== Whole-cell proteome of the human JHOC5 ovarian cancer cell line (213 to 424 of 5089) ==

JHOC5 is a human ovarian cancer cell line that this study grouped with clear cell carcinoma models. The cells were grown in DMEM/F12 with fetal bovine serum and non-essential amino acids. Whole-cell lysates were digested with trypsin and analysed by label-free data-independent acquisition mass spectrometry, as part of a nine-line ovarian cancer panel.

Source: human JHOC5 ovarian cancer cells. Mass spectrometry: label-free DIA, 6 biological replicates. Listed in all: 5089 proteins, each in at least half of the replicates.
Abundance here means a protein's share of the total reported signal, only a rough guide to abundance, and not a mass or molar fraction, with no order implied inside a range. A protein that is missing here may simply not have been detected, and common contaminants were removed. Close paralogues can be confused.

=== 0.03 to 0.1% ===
{"Gene": "ACAT2", "Name": "Acetyl-CoA acetyltransferase, cytosolic"}
{"Gene": "ACTL6B/ACTL6A", "Name": "Actin-like protein 6B"}
{"Gene": "ACTN4", "Name": "Alpha-actinin-4"}
{"Gene": "ADSL", "Name": "Adenylosuccinate lyase"}
{"Gene": "AHNAK2", "Name": "Protein AHNAK2"}
{"Gene": "AK2", "Name": "Adenylate kinase 2, mitochondrial"}
{"Gene": "AKAP12", "Name": "A-kinase anchor protein 12"}
{"Gene": "ALPP", "Name": "Alkaline phosphatase, placental type"}
{"Gene": "ANXA3", "Name": "Annexin A3"}
{"Gene": "AP1B1", "Name": "AP-1 complex subunit beta-1"}
{"Gene": "APEX1", "Name": "DNA repair nuclease/redox regulator APEX1"}
{"Gene": "ARHGDIA", "Name": "Rho GDP-dissociation inhibitor 1"}
{"Gene": "ATIC", "Name": "Bifunctional purine biosynthesis protein ATIC"}
{"Gene": "ATP5MG", "Name": "ATP synthase F(0) complex subunit g, mitochondrial"}
{"Gene": "BANF1", "Name": "Barrier-to-autointegration factor"}
{"Gene": "BOLA2", "Name": "BolA-like protein 2"}
{"Gene": "CAPZB", "Name": "F-actin-capping protein subunit beta"}
{"Gene": "CAST", "Name": "Calpastatin"}
{"Gene": "CAVIN1", "Name": "Caveolae-associated protein 1"}
{"Gene": "CCN1", "Name": "CCN family member 1"}
{"Gene": "CCT2", "Name": "T-complex protein 1 subunit beta"}
{"Gene": "CCT4", "Name": "T-complex protein 1 subunit delta"}
{"Gene": "CCT5", "Name": "T-complex protein 1 subunit epsilon"}
{"Gene": "CDV3", "Name": "Protein CDV3 homolog"}
{"Gene": "CLTA", "Name": "Clathrin light chain A"}
{"Gene": "CLTCL1/CLTC", "Name": "Clathrin heavy chain 2"}
{"Gene": "CNDP2", "Name": "Cytosolic non-specific dipeptidase"}
{"Gene": "COPA", "Name": "Coatomer subunit alpha"}
{"Gene": "COPB1", "Name": "Coatomer subunit beta"}
{"Gene": "CORO1C", "Name": "Coronin-1C"}
{"Gene": "COX5B", "Name": "Cytochrome c oxidase subunit 5B, mitochondrial"}
{"Gene": "CPNE3", "Name": "Copine-3"}
{"Gene": "CS", "Name": "Citrate synthase, mitochondrial"}
{"Gene": "CSE1L", "Name": "Exportin-2"}
{"Gene": "CTPS1", "Name": "CTP synthase 1"}
{"Gene": "CTSB", "Name": "Cathepsin B"}
{"Gene": "CTSD", "Name": "Cathepsin D"}
{"Gene": "CUL5", "Name": "Cullin-5"}
{"Gene": "CYB5R3", "Name": "NADH-cytochrome b5 reductase 3"}
{"Gene": "DBI", "Name": "Acyl-CoA-binding protein"}
{"Gene": "DCDC2", "Name": "Doublecortin domain-containing protein 2"}
{"Gene": "DDX3X", "Name": "ATP-dependent RNA helicase DDX3X"}
{"Gene": "DHCR24", "Name": "Delta(24)-sterol reductase"}
{"Gene": "DHX9", "Name": "ATP-dependent RNA helicase A"}
{"Gene": "DSTN", "Name": "Destrin"}
{"Gene": "EFHD2", "Name": "EF-hand domain-containing protein D2"}
{"Gene": "EIF5A", "Name": "Eukaryotic translation initiation factor 5A-1"}
{"Gene": "EIF6", "Name": "Eukaryotic translation initiation factor 6"}
{"Gene": "ERH", "Name": "Enhancer of rudimentary homolog"}
{"Gene": "ERP29", "Name": "Endoplasmic reticulum resident protein 29"}
{"Gene": "ESD", "Name": "S-formylglutathione hydrolase"}
{"Gene": "ETF1", "Name": "Eukaryotic peptide chain release factor subunit 1"}
{"Gene": "EWSR1", "Name": "RNA-binding protein EWS"}
{"Gene": "EZR", "Name": "Ezrin"}
{"Gene": "F11R", "Name": "Junctional adhesion molecule A"}
{"Gene": "FBXL6", "Name": "F-box/LRR-repeat protein 6"}
{"Gene": "FDFT1", "Name": "Squalene synthase"}
{"Gene": "FLNB", "Name": "Filamin-B"}
{"Gene": "FUBP1", "Name": "Far upstream element-binding protein 1"}
{"Gene": "G3BP1", "Name": "Ras GTPase-activating protein-binding protein 1"}
{"Gene": "G6PD", "Name": "Glucose-6-phosphate 1-dehydrogenase"}
{"Gene": "GANAB", "Name": "Neutral alpha-glucosidase AB"}
{"Gene": "GCLM", "Name": "Glutamate--cysteine ligase regulatory subunit"}
{"Gene": "GLS", "Name": "Glutaminase kidney isoform, mitochondrial"}
{"Gene": "GMPS", "Name": "GMP synthase [glutamine-hydrolyzing]"}
{"Gene": "GNA13", "Name": "Guanine nucleotide-binding protein subunit alpha-13"}
{"Gene": "GNPDA1", "Name": "Glucosamine-6-phosphate deaminase 1"}
{"Gene": "GOT2", "Name": "Aspartate aminotransferase, mitochondrial"}
{"Gene": "H3-7", "Name": "Histone H3-7"}
{"Gene": "HADHB", "Name": "Trifunctional enzyme subunit beta, mitochondrial"}
{"Gene": "HM13", "Name": "Signal peptide peptidase"}
{"Gene": "HNRNPA3", "Name": "Heterogeneous nuclear ribonucleoprotein A3"}
{"Gene": "HNRNPDL", "Name": "Heterogeneous nuclear ribonucleoprotein D-like"}
{"Gene": "HSPA4", "Name": "Heat shock 70 kDa protein 4"}
{"Gene": "HSPB1", "Name": "Heat shock protein beta-1"}
{"Gene": "ICAM1", "Name": "Intercellular adhesion molecule 1"}
{"Gene": "IL18", "Name": "Interleukin-18"}
{"Gene": "ILF2", "Name": "Interleukin enhancer-binding factor 2"}
{"Gene": "IRGQ", "Name": "Immunity-related GTPase family Q protein"}
{"Gene": "ITGA3", "Name": "Integrin alpha-3"}
{"Gene": "ITGB1", "Name": "Integrin beta-1"}
{"Gene": "JPT2", "Name": "Jupiter microtubule associated homolog 2"}
{"Gene": "KARS1", "Name": "Lysine--tRNA ligase"}
{"Gene": "KHDRBS1", "Name": "KH domain-containing, RNA-binding, signal transduction-associated protein 1"}
{"Gene": "KPNB1", "Name": "Importin subunit beta-1"}
{"Gene": "LAMP1", "Name": "Lysosome-associated membrane glycoprotein 1"}
{"Gene": "LAMP2", "Name": "Lysosome-associated membrane glycoprotein 2"}
{"Gene": "LMAN1", "Name": "Protein ERGIC-53"}
{"Gene": "LRPPRC", "Name": "Leucine-rich PPR motif-containing protein, mitochondrial"}
{"Gene": "LSM3", "Name": "U6 snRNA-associated Sm-like protein LSm3"}
{"Gene": "LTA4H", "Name": "Leukotriene A-4 hydrolase"}
{"Gene": "MCM7", "Name": "DNA replication licensing factor MCM7"}
{"Gene": "MCTS1", "Name": "Malignant T-cell-amplified sequence 1"}
{"Gene": "MDH1", "Name": "Malate dehydrogenase, cytoplasmic"}
{"Gene": "MGST1", "Name": "Microsomal glutathione S-transferase 1"}
{"Gene": "MMP3", "Name": "Stromelysin-1"}
{"Gene": "MSN", "Name": "Moesin"}
{"Gene": "MTHFD1", "Name": "C-1-tetrahydrofolate synthase, cytoplasmic"}
{"Gene": "NACA", "Name": "Nascent polypeptide-associated complex subunit alpha, muscle-specific form"}
{"Gene": "NAMPT", "Name": "Nicotinamide phosphoribosyltransferase"}
{"Gene": "NARS1", "Name": "Asparagine--tRNA ligase, cytoplasmic"}
{"Gene": "NCEH1", "Name": "Neutral cholesterol ester hydrolase 1"}
{"Gene": "NNMT", "Name": "Nicotinamide N-methyltransferase"}
{"Gene": "NONO", "Name": "Non-POU domain-containing octamer-binding protein"}
{"Gene": "NOP2", "Name": "28S rRNA (cytosine(4447)-C(5))-methyltransferase"}
{"Gene": "NOSIP", "Name": "Nitric oxide synthase-interacting protein"}
{"Gene": "NPEPPS", "Name": "Puromycin-sensitive aminopeptidase"}
{"Gene": "NSD2", "Name": "Histone-lysine N-methyltransferase NSD2"}
{"Gene": "OCIAD2", "Name": "OCIA domain-containing protein 2"}
{"Gene": "OLA1", "Name": "Obg-like ATPase 1"}
{"Gene": "PAICS", "Name": "Bifunctional phosphoribosylaminoimidazole carboxylase/phosphoribosylaminoimidazole succinocarboxamide synthetase"}
{"Gene": "PCBP1", "Name": "Poly(rC)-binding protein 1"}
{"Gene": "PCBP2", "Name": "Poly(rC)-binding protein 2"}
{"Gene": "PDIA4", "Name": "Protein disulfide-isomerase A4"}
{"Gene": "PDIA6", "Name": "Protein disulfide-isomerase A6"}
{"Gene": "PEBP1", "Name": "Phosphatidylethanolamine-binding protein 1"}
{"Gene": "PFN2", "Name": "Profilin-2"}
{"Gene": "PLEC", "Name": "Plectin"}
{"Gene": "PPIB", "Name": "Peptidyl-prolyl cis-trans isomerase B"}
{"Gene": "PPP2R1A", "Name": "Serine/threonine-protein phosphatase 2A 65 kDa regulatory subunit A alpha isoform"}
{"Gene": "PRDX2", "Name": "Peroxiredoxin-2"}
{"Gene": "PRDX3", "Name": "Thioredoxin-dependent peroxide reductase, mitochondrial"}
{"Gene": "PRKDC", "Name": "DNA-dependent protein kinase catalytic subunit"}
{"Gene": "PSMA1", "Name": "Proteasome subunit alpha type-1"}
{"Gene": "PSMA2", "Name": "Proteasome subunit alpha type-2"}
{"Gene": "PSMA3", "Name": "Proteasome subunit alpha type-3"}
{"Gene": "PSMA4", "Name": "Proteasome subunit alpha type-4"}
{"Gene": "PSMA6", "Name": "Proteasome subunit alpha type-6"}
{"Gene": "PSMA7", "Name": "Proteasome subunit alpha type-7"}
{"Gene": "PSMB1", "Name": "Proteasome subunit beta type-1"}
{"Gene": "PSMC1", "Name": "26S proteasome regulatory subunit 4"}
{"Gene": "PSMC2", "Name": "26S proteasome regulatory subunit 7"}
{"Gene": "PSMC4", "Name": "26S proteasome regulatory subunit 6B"}
{"Gene": "PSMD2", "Name": "26S proteasome non-ATPase regulatory subunit 2"}
{"Gene": "PSMD8", "Name": "26S proteasome non-ATPase regulatory subunit 8"}
{"Gene": "PSME3", "Name": "Proteasome activator complex subunit 3"}
{"Gene": "PTK2", "Name": "Focal adhesion kinase 1"}
{"Gene": "RAB11A/RAB11B", "Name": "Ras-related protein Rab-11A"}
{"Gene": "RABL3", "Name": "Rab-like protein 3"}
{"Gene": "RAC2/RAC3/RAC1", "Name": "Ras-related C3 botulinum toxin substrate 2"}
{"Gene": "RANBP1", "Name": "Ran-specific GTPase-activating protein"}
{"Gene": "RCC1", "Name": "Regulator of chromosome condensation"}
{"Gene": "RCC2", "Name": "Protein RCC2"}
{"Gene": "RHOC/RHOA", "Name": "Rho-related GTP-binding protein RhoC"}
{"Gene": "RPL10", "Name": "Large ribosomal subunit protein uL16"}
{"Gene": "RPL10A", "Name": "Large ribosomal subunit protein uL1"}
{"Gene": "RPL11", "Name": "Large ribosomal subunit protein uL5"}
{"Gene": "RPL12", "Name": "Large ribosomal subunit protein uL11"}
{"Gene": "RPL14", "Name": "Large ribosomal subunit protein eL14"}
{"Gene": "RPL18A", "Name": "Large ribosomal subunit protein eL20"}
{"Gene": "RPL21", "Name": "Large ribosomal subunit protein eL21"}
{"Gene": "RPL22", "Name": "Large ribosomal subunit protein eL22"}
{"Gene": "RPL24", "Name": "Large ribosomal subunit protein eL24"}
{"Gene": "RPL31", "Name": "Large ribosomal subunit protein eL31"}
{"Gene": "RPL34", "Name": "Large ribosomal subunit protein eL34"}
{"Gene": "RPL36", "Name": "Large ribosomal subunit protein eL36"}
{"Gene": "RPL38", "Name": "Large ribosomal subunit protein eL38"}
{"Gene": "RPL9", "Name": "Large ribosomal subunit protein uL6"}
{"Gene": "RPN1", "Name": "Dolichyl-diphosphooligosaccharide--protein glycosyltransferase subunit 1"}
{"Gene": "RPN2", "Name": "Dolichyl-diphosphooligosaccharide--protein glycosyltransferase subunit 2"}
{"Gene": "RPS11", "Name": "Small ribosomal subunit protein uS17"}
{"Gene": "RPS23", "Name": "Small ribosomal subunit protein uS12"}
{"Gene": "RPS26", "Name": "Small ribosomal subunit protein eS26"}
{"Gene": "RPS27/RPS27L", "Name": "Small ribosomal subunit protein eS27"}
{"Gene": "RPS5", "Name": "Small ribosomal subunit protein uS7"}
{"Gene": "RUVBL1", "Name": "RuvB-like 1"}
{"Gene": "SBF1", "Name": "Myotubularin-related protein 5"}
{"Gene": "SCEL", "Name": "Sciellin"}
{"Gene": "SEPTIN2", "Name": "Septin-2"}
{"Gene": "SEPTIN7", "Name": "Septin-7"}
{"Gene": "SEPTIN9", "Name": "Septin-9"}
{"Gene": "SERBP1", "Name": "SERPINE1 mRNA-binding protein 1"}
{"Gene": "SHMT2", "Name": "Serine hydroxymethyltransferase, mitochondrial"}
{"Gene": "SLC2A1", "Name": "Solute carrier family 2, facilitated glucose transporter member 1"}
{"Gene": "SLC35B2", "Name": "Adenosine 3'-phospho 5'-phosphosulfate transporter 1"}
{"Gene": "SLC7A5", "Name": "Large neutral amino acids transporter small subunit 1"}
{"Gene": "SNRNP70", "Name": "U1 small nuclear ribonucleoprotein 70 kDa"}
{"Gene": "SNRPD2", "Name": "Small nuclear ribonucleoprotein Sm D2"}
{"Gene": "SNU13", "Name": "NHP2-like protein 1"}
{"Gene": "SOD1", "Name": "Superoxide dismutase [Cu-Zn]"}
{"Gene": "SQOR", "Name": "Sulfide:quinone oxidoreductase, mitochondrial"}
{"Gene": "SRSF1", "Name": "Serine/arginine-rich splicing factor 1"}
{"Gene": "SRSF7", "Name": "Serine/arginine-rich splicing factor 7"}
{"Gene": "SSR1", "Name": "Translocon-associated protein subunit alpha"}
{"Gene": "SSRP1", "Name": "FACT complex subunit SSRP1"}
{"Gene": "ST13", "Name": "Hsc70-interacting protein"}
{"Gene": "STAT1", "Name": "Signal transducer and activator of transcription 1-alpha/beta"}
{"Gene": "STT3A", "Name": "Dolichyl-diphosphooligosaccharide--protein glycosyltransferase subunit STT3A"}
{"Gene": "SYNCRIP", "Name": "Heterogeneous nuclear ribonucleoprotein Q"}
{"Gene": "TCP1", "Name": "T-complex protein 1 subunit alpha"}
{"Gene": "TERF2IP", "Name": "Telomeric repeat-binding factor 2-interacting protein 1"}
{"Gene": "TFRC", "Name": "Transferrin receptor protein 1"}
{"Gene": "TNPO1", "Name": "Transportin-1"}
{"Gene": "TPM3", "Name": "Tropomyosin alpha-3 chain"}
{"Gene": "TRAP1", "Name": "Heat shock protein 75 kDa, mitochondrial"}
{"Gene": "TRIM28", "Name": "Transcription intermediary factor 1-beta"}
{"Gene": "TUBB3", "Name": "Tubulin beta-3 chain"}
{"Gene": "TUFM", "Name": "Elongation factor Tu, mitochondrial"}
{"Gene": "TXNDC12", "Name": "Thioredoxin domain-containing protein 12"}
{"Gene": "TXNDC5", "Name": "Thioredoxin domain-containing protein 5"}
{"Gene": "TXNRD1", "Name": "Thioredoxin reductase 1, cytoplasmic"}
{"Gene": "UBA1", "Name": "Ubiquitin-like modifier-activating enzyme 1"}
{"Gene": "VDAC2", "Name": "Non-selective voltage-gated ion channel VDAC2"}
{"Gene": "VDAC3", "Name": "Non-selective voltage-gated ion channel VDAC3"}
{"Gene": "VPS26A", "Name": "Vacuolar protein sorting-associated protein 26A"}
{"Gene": "XRCC5", "Name": "X-ray repair cross-complementing protein 5"}
{"Gene": "XRCC6", "Name": "X-ray repair cross-complementing protein 6"}
{"Gene": "YBX1", "Name": "Y-box-binding protein 1"}
{"Gene": "YWHAB", "Name": "14-3-3 protein beta/alpha"}
{"Gene": "YWHAE", "Name": "14-3-3 protein epsilon"}
{"Gene": "YWHAG", "Name": "14-3-3 protein gamma"}
{"Gene": "YWHAH", "Name": "14-3-3 protein eta"}